== Sus scrofa FBLN7 – Fibulin 7 ==

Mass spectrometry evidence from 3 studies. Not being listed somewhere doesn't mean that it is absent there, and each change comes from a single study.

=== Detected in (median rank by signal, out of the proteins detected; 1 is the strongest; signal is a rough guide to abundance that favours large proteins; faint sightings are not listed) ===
- articular cartilage — #22 of 520 (1 study)
- cerebrospinal fluid — #440 of 740 (1 study)
- pancreas — #3800 of 6900 (1 study)